Title: Homo sapiens SPTSSB (Serine palmitoyltransferase small subunit B)

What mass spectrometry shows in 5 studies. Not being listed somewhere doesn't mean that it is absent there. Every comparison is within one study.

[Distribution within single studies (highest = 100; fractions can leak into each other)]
- MCF7 cells 100, LCC2 cells 67, HCC70 cells 54, HCC1937 cells 46, down to HCC1187 cells 32
- MCF7 cells 100, T47D cells 41, HCC1419 cells 34, CAL-51 cells 33, down to MDA-MB-157 cells 24

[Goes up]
- human MCF7 breast cancer cells; long-term estrogen-deprived (LTED) cells in their own estrogen-free medium vs parental cells in normal medium: 2.9-fold (n=3)
- human MCF7 breast cancer cells; long-term estrogen deprivation vs parental regular medium: 3.4-fold (n=3)

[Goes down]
- human Huh7 hepatoma cells; 10 mM FAC vs untreated: 1.6-fold (n=4)
- human Huh7 hepatoma cells; 10 mM FAC with copper vs untreated: 1.5-fold (n=4)
- human MCF7 breast cancer cells; co-culture with MDA-MB-231 cells (24 h, Transwell) vs culture alone: 1.5-fold (n=3)